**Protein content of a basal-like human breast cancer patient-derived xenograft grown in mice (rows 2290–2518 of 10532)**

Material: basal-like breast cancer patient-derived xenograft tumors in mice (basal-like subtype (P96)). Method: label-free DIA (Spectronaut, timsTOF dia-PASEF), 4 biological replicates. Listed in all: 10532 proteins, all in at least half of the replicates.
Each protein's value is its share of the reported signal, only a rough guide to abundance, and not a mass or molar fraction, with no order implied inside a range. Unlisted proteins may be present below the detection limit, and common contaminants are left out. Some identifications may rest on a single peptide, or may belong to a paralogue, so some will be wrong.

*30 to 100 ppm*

| gene | name | organism |
| --- | --- | --- |
| AACS | Acetoacetyl-CoA synthetase | Homo sapiens |
| AARS2 | Alanine--tRNA ligase, mitochondrial | Homo sapiens |
| ACACA | Acetyl-CoA carboxylase 1 | Homo sapiens |
| Acbd3 | Golgi resident protein GCP60 | Mus musculus |
| ADISSP | Adipose-secreted signaling protein | Homo sapiens |
| Aebp1 | Adipocyte enhancer-binding protein 1 | Mus musculus |
| AGL | Glycogen debranching enzyme | Homo sapiens |
| AGR3 | Anterior gradient protein 3 | Homo sapiens |
| Akr1a1 | Aldo-keto reductase family 1 member A1 | Mus musculus |
| Aldh2 | Aldehyde dehydrogenase, mitochondrial | Mus musculus |
| Aldh7a1 | Alpha-aminoadipic semialdehyde dehydrogenase | Mus musculus |
| AP3M1 | AP-3 complex subunit mu-1 | Homo sapiens |
| ARFGEF2 | Brefeldin A-inhibited guanine nucleotide-exchange protein 2 | Homo sapiens |
| ARRB1 | Beta-arrestin-1 | Homo sapiens |
| Asph | Aspartyl/asparaginyl beta-hydroxylase | Mus musculus |
| ATP2A3 | Sarcoplasmic/endoplasmic reticulum calcium ATPase 3 | Homo sapiens |
| ATP2B1 | Plasma membrane calcium-transporting ATPase 1 | Homo sapiens |
| Azgp1 | Zinc-alpha-2-glycoprotein | Mus musculus |
| CCDC12 | Coiled-coil domain-containing protein 12 | Homo sapiens |
| CD82 | CD82 antigen | Homo sapiens |
| CDC42EP1 | Cdc42 effector protein 1 | Homo sapiens |
| CHLSN | Protein cholesin | Homo sapiens |
| CHORDC1 | Cysteine and histidine-rich domain-containing protein 1 | Homo sapiens |
| Clic1 | Chloride intracellular channel protein 1 | Mus musculus |
| CLMN | Calmin | Homo sapiens |
| Clns1a | Methylosome subunit pICln | Mus musculus |
| CLPTM1L | Lipid scramblase CLPTM1L | Homo sapiens |
| CNBP | CCHC-type zinc finger nucleic acid binding protein | Homo sapiens |
| COA6 | Cytochrome c oxidase assembly factor 6 homolog | Homo sapiens |
| COBL | Protein cordon-bleu | Homo sapiens |
| COPS6 | COP9 signalosome complex subunit 6 | Homo sapiens |
| COQ6 | Ubiquinone biosynthesis monooxygenase COQ6, mitochondrial | Homo sapiens |
| Coro1a | Coronin-1A | Mus musculus |
| Cox5a | Cytochrome c oxidase subunit 5A, mitochondrial | Mus musculus |
| Cox6c | Cytochrome c oxidase subunit 6C | Mus musculus |
| CPPED1 | Serine/threonine-protein phosphatase CPPED1 | Homo sapiens |
| CREG1 | Protein CREG1 | Homo sapiens |
| CTR9 | RNA polymerase-associated protein CTR9 homolog | Homo sapiens |
| Cul4b | Cullin-4B | Mus musculus |
| Cuta | Protein CutA | Mus musculus |
| DAGLB | Diacylglycerol lipase-beta | Homo sapiens |
| DDX24 | ATP-dependent RNA helicase DDX24 | Homo sapiens |
| DDX47 | Probable ATP-dependent RNA helicase DDX47 | Homo sapiens |
| DGCR6L | Protein DGCR6L | Homo sapiens |
| DHCR24 | Delta(24)-sterol reductase | Homo sapiens |
| DNAJC3 | DnaJ homolog subfamily C member 3 | Homo sapiens |
| DPH5 | Diphthine methyl ester synthase | Homo sapiens |
| DYNLT1 | Dynein light chain Tctex-type 1 | Homo sapiens |
| Eef1d | Elongation factor 1-delta | Mus musculus |
| Efemp1 | EGF-containing fibulin-like extracellular matrix protein 1 | Mus musculus |
| EIF2B4 | Translation initiation factor eIF2B subunit delta | Homo sapiens |
| Emd | Emerin | Mus musculus |
| EPHB3 | Ephrin type-B receptor 3 | Homo sapiens |
| EPS15 | Epidermal growth factor receptor substrate 15 | Homo sapiens |
| Erp29 | Endoplasmic reticulum resident protein 29 | Mus musculus |
| EXOC2 | Exocyst complex component 2 | Homo sapiens |
| EXOSC9 | Exosome complex component RRP45 | Homo sapiens |
| Faf2 | FAS-associated factor 2 | Mus musculus |
| FAM120A | Constitutive coactivator of PPAR-gamma-like protein 1 | Homo sapiens |
| GADD45GIP1 | Large ribosomal subunit protein mL64 | Homo sapiens |
| GALK2 | N-acetylgalactosamine kinase | Homo sapiens |
| GAPVD1 | GTPase-activating protein and VPS9 domain-containing protein 1 | Homo sapiens |
| GCLC | Glutamate--cysteine ligase catalytic subunit | Homo sapiens |
| GINS3 | DNA replication complex GINS protein PSF3 | Homo sapiens |
| GIT1 | ARF GTPase-activating protein GIT1 | Homo sapiens |
| GLDC | Glycine dehydrogenase (decarboxylating), mitochondrial | Homo sapiens |
| GLS | Glutaminase kidney isoform, mitochondrial | Homo sapiens |
| GLTP | Glycolipid transfer protein | Homo sapiens |
| GNA11 | Guanine nucleotide-binding protein subunit alpha-11 | Homo sapiens |
| Gnai2 | Guanine nucleotide-binding protein G(i) subunit alpha-2 | Mus musculus |
| GNL3 | Guanine nucleotide-binding protein-like 3 | Homo sapiens |
| Gorasp2 | Golgi reassembly-stacking protein 2 | Mus musculus |
| Got2 | Aspartate aminotransferase, mitochondrial | Mus musculus |
| GPKOW | G-patch domain and KOW motifs-containing protein | Homo sapiens |
| GRB10 | Growth factor receptor-bound protein 10 | Homo sapiens |
| GUK1 | Guanylate kinase | Homo sapiens |
| HBS1L | HBS1-like protein | Homo sapiens |
| HEATR3 | HEAT repeat-containing protein 3 | Homo sapiens |
| HERC4 | Probable E3 ubiquitin-protein ligase HERC4 | Homo sapiens |
| Hexb | Beta-hexosaminidase subunit beta | Mus musculus |
| HIGD1A | HIG1 domain family member 1A, mitochondrial | Homo sapiens |
| HMBS | Porphobilinogen deaminase | Homo sapiens |
| HMGCL | Hydroxymethylglutaryl-CoA lyase, mitochondrial | Homo sapiens |
| HPF1 | Histone PARylation factor 1 | Homo sapiens |
| HSD11B2 | 11-beta-hydroxysteroid dehydrogenase type 2 | Homo sapiens |
| HSPA2 | Heat shock-related 70 kDa protein 2 | Homo sapiens |
| Impa1 | Inositol monophosphatase 1 | Mus musculus |
| INTS6 | Integrator complex subunit 6 | Homo sapiens |
| IRF2BPL | Probable E3 ubiquitin-protein ligase IRF2BPL | Homo sapiens |
| KIAA1217 | Sickle tail protein homolog | Homo sapiens |
| KLC3 | Kinesin light chain 3 | Homo sapiens |
| Krt18 | Keratin, type I cytoskeletal 18 | Mus musculus |
| Lama4 | Laminin subunit alpha-4 | Mus musculus |
| Lama5 | Laminin subunit alpha-5 | Mus musculus |
| LBR | Delta(14)-sterol reductase LBR | Homo sapiens |
| LRRC1 | Leucine-rich repeat-containing protein 1 | Homo sapiens |
| LYPLAL1 | Lysophospholipase-like protein 1 | Homo sapiens |
| MAK16 | Protein MAK16 homolog | Homo sapiens |
| MARK2 | Serine/threonine-protein kinase MARK2 | Homo sapiens |
| MAVS | Mitochondrial antiviral-signaling protein | Homo sapiens |
| Mb | Myoglobin | Mus musculus |
| Mif | Macrophage migration inhibitory factor | Mus musculus |
| Mphosph10 | U3 small nucleolar ribonucleoprotein protein MPP10 | Mus musculus |
| MRPL3 | Large ribosomal subunit protein uL3m | Homo sapiens |
| MRPL45 | Large ribosomal subunit protein mL45 | Homo sapiens |
| MRPL55 | Large ribosomal subunit protein mL55 | Homo sapiens |
| MRPS11 | Small ribosomal subunit protein uS11m | Homo sapiens |
| MRPS26 | Small ribosomal subunit protein mS26 | Homo sapiens |
| MRPS31 | Small ribosomal subunit protein mS31 | Homo sapiens |
| MRPS34 | Small ribosomal subunit protein mS34 | Homo sapiens |
| MRPS35 | Small ribosomal subunit protein mS35 | Homo sapiens |
| MRPS5 | Small ribosomal subunit protein uS5m | Homo sapiens |
| MRPS7 | Small ribosomal subunit protein uS7m | Homo sapiens |
| MSTO1 | Protein misato homolog 1 | Homo sapiens |
| Mta1 | Metastasis-associated protein MTA1 | Mus musculus |
| Mtco2 | Cytochrome c oxidase subunit 2 | Mus musculus |
| MTHFD2 | Bifunctional methylenetetrahydrofolate dehydrogenase/cyclohydrolase, mitochondrial | Homo sapiens |
| MVP | Major vault protein | Homo sapiens |
| MYH2 | Myosin-2 | Homo sapiens |
| MYO1E | Unconventional myosin-Ie | Homo sapiens |
| NAA25 | N-alpha-acetyltransferase 25, NatB auxiliary subunit | Homo sapiens |
| Ndufa12 | NADH dehydrogenase [ubiquinone] 1 alpha subcomplex subunit 12 | Mus musculus |
| NDUFAF4 | NADH dehydrogenase [ubiquinone] 1 alpha subcomplex assembly factor 4 | Homo sapiens |
| NELFE | Negative elongation factor E | Homo sapiens |
| NIP7 | 60S ribosome subunit biogenesis protein NIP7 homolog | Homo sapiens |
| NUCB1 | Nucleobindin-1 | Homo sapiens |
| NUDCD2 | NudC domain-containing protein 2 | Homo sapiens |
| Nudcd3 | NudC domain-containing protein 3 | Mus musculus |
| NUP58 | Nucleoporin p58/p45 | Homo sapiens |
| OCIAD1 | OCIA domain-containing protein 1 | Homo sapiens |
| Ocrl | Inositol polyphosphate 5-phosphatase OCRL | Mus musculus |
| Orm2 | Alpha-1-acid glycoprotein 2 | Mus musculus |
| Osgep | tRNA N6-adenosine threonylcarbamoyltransferase | Mus musculus |
| OTUD7B | OTU domain-containing protein 7B | Homo sapiens |
| OXCT1 | Succinyl-CoA:3-ketoacid coenzyme A transferase 1, mitochondrial | Homo sapiens |
| P4HA2 | Prolyl 4-hydroxylase subunit alpha-2 | Homo sapiens |
| PAPOLA | Poly(A) polymerase alpha | Homo sapiens |
| PDK1 | [Pyruvate dehydrogenase (acetyl-transferring)] kinase isozyme 1, mitochondrial | Homo sapiens |
| PDLIM1 | PDZ and LIM domain protein 1 | Homo sapiens |
| PDS5B | Sister chromatid cohesion protein PDS5 homolog B | Homo sapiens |
| PEG3 | Paternally-expressed gene 3 protein | Homo sapiens |
| Pgm2 | Phosphopentomutase | Mus musculus |
| PHF3 | PHD finger protein 3 | Homo sapiens |
| PLA2G4A | Cytosolic phospholipase A2 | Homo sapiens |
| PLIN2 | Perilipin-2 | Homo sapiens |
| POLG2 | DNA polymerase subunit gamma-2 | Homo sapiens |
| PON2 | Serum paraoxonase/arylesterase 2 | Homo sapiens |
| PPP1R8 | Nuclear inhibitor of protein phosphatase 1 | Homo sapiens |
| PRKACB | cAMP-dependent protein kinase catalytic subunit beta | Homo sapiens |
| PRPSAP2 | Phosphoribosyl pyrophosphate synthase-associated protein 2 | Homo sapiens |
| Psap | Prosaposin | Mus musculus |
| Psmd9 | 26S proteasome non-ATPase regulatory subunit 9 | Mus musculus |
| PTPN11 | Tyrosine-protein phosphatase non-receptor type 11 | Homo sapiens |
| PTRHD1 | Putative peptidyl-tRNA hydrolase PTRHD1 | Homo sapiens |
| PWP1 | Periodic tryptophan protein 1 homolog | Homo sapiens |
| Pycr2 | Pyrroline-5-carboxylate reductase 2 | Mus musculus |
| QPRT | Nicotinate-nucleotide pyrophosphorylase [carboxylating] | Homo sapiens |
| QRSL1 | Glutamyl-tRNA(Gln) amidotransferase subunit A, mitochondrial | Homo sapiens |
| QTRT1 | Queuine tRNA-ribosyltransferase catalytic subunit 1 | Homo sapiens |
| RAB25 | Ras-related protein Rab-25 | Homo sapiens |
| RAB3D | Ras-related protein Rab-3D | Homo sapiens |
| RBBP5 | Retinoblastoma-binding protein 5 | Homo sapiens |
| RBM15 | RNA-binding protein 15 | Homo sapiens |
| REPS1 | RalBP1-associated Eps domain-containing protein 1 | Homo sapiens |
| RETREG3 | Reticulophagy regulator 3 | Homo sapiens |
| REXO2 | Oligoribonuclease, mitochondrial | Homo sapiens |
| RPA3 | Replication protein A 14 kDa subunit | Homo sapiens |
| RPIA | Ribose-5-phosphate isomerase | Homo sapiens |
| Rpl27a | Large ribosomal subunit protein uL15 | Mus musculus |
| Rps3 | Small ribosomal subunit protein uS3 | Mus musculus |
| RRP1 | Ribosomal RNA processing protein 1 homolog A | Homo sapiens |
| RRS1 | Ribosome biogenesis regulatory protein homolog | Homo sapiens |
| RTF1 | RNA polymerase-associated protein RTF1 homolog | Homo sapiens |
| Rtn4 | Reticulon-4 | Mus musculus |
| Sart3 | Spliceosome associated factor 3, U4/U6 recycling protein | Mus musculus |
| SCAF4 | SR-related and CTD-associated factor 4 | Homo sapiens |
| SCAF8 | SR-related and CTD-associated factor 8 | Homo sapiens |
| SCYL1 | N-terminal kinase-like protein | Homo sapiens |
| Selenop | Selenoprotein P | Mus musculus |
| Serpinb1a | Leukocyte elastase inhibitor A | Mus musculus |
| SFXN2 | Sideroflexin-2 | Homo sapiens |
| SHC1 | SHC-transforming protein 1 | Homo sapiens |
| SLC39A7 | Zinc transporter SLC39A7 | Homo sapiens |
| SNAPIN | SNARE-associated protein Snapin | Homo sapiens |
| Snx9 | Sorting nexin-9 | Mus musculus |
| SPINT1 | Kunitz-type protease inhibitor 1 | Homo sapiens |
| Spta1 | Spectrin alpha chain, erythrocytic 1 | Mus musculus |
| SPTLC2 | Serine palmitoyltransferase 2 | Homo sapiens |
| SQSTM1 | Sequestosome-1 | Homo sapiens |
| SRC | Proto-oncogene tyrosine-protein kinase Src | Homo sapiens |
| STAT5B | Signal transducer and activator of transcription 5B | Homo sapiens |
| STT3B | Dolichyl-diphosphooligosaccharide--protein glycosyltransferase subunit STT3B | Homo sapiens |
| SUPV3L1 | ATP-dependent RNA helicase SUPV3L1, mitochondrial | Homo sapiens |
| TES | Testin | Homo sapiens |
| THOP1 | Thimet oligopeptidase | Homo sapiens |
| THYN1 | Thymocyte nuclear protein 1 | Homo sapiens |
| TIPRL | TIP41-like protein | Homo sapiens |
| TJP1 | Tight junction protein 1 | Homo sapiens |
| TMTC3 | Protein O-mannosyl-transferase TMTC3 | Homo sapiens |
| Tom1 | Target of Myb1 membrane trafficking protein | Mus musculus |
| TOX4 | TOX high mobility group box family member 4 | Homo sapiens |
| Tpt1 | Translationally-controlled tumor protein | Mus musculus |
| TRIM29 | Tripartite motif-containing protein 29 | Homo sapiens |
| TRIM3 | Tripartite motif-containing protein 3 | Homo sapiens |
| TRIT1 | tRNA dimethylallyltransferase | Homo sapiens |
| TSEN34 | tRNA-splicing endonuclease subunit Sen34 | Homo sapiens |
| TTN | Titin | Homo sapiens |
| TXLNG | Gamma-taxilin | Homo sapiens |
| Txndc5 | Thioredoxin domain-containing protein 5 | Mus musculus |
| UBE2O | (E3-independent) E2 ubiquitin-conjugating enzyme | Homo sapiens |
| UBE2T | Ubiquitin-conjugating enzyme E2 T | Homo sapiens |
| UBE3C | Ubiquitin-protein ligase E3C | Homo sapiens |
| USP15 | Ubiquitin carboxyl-terminal hydrolase 15 | Homo sapiens |
| Usp47 | Ubiquitin carboxyl-terminal hydrolase 47 | Mus musculus |
| UTP14A | U3 small nucleolar RNA-associated protein 14 homolog A | Homo sapiens |
| Vps4a | Vacuolar protein sorting-associated protein 4A | Mus musculus |
| WDR18 | WD repeat-containing protein 18 | Homo sapiens |
| WDR37 | WD repeat-containing protein 37 | Homo sapiens |
| WDR75 | WD repeat-containing protein 75 | Homo sapiens |
| WRNIP1 | ATPase WRNIP1 | Homo sapiens |
| XAB2 | Pre-mRNA-splicing factor SYF1 | Homo sapiens |
| XPOT | Exportin-T | Homo sapiens |
| Xrcc5 | X-ray repair cross-complementing protein 5 | Mus musculus |
| YLPM1 | YLP motif-containing protein 1 | Homo sapiens |
| ZC3H14 | Zinc finger CCCH domain-containing protein 14 | Homo sapiens |
| ZC3HAV1 | Zinc finger CCCH-type antiviral protein 1 | Homo sapiens |
| Zfr | Zinc finger RNA-binding protein | Mus musculus |
| Znf638 | Zinc finger protein 638 | Mus musculus |
| ZNG1B | Zinc-regulated GTPase metalloprotein activator 1B | Homo sapiens |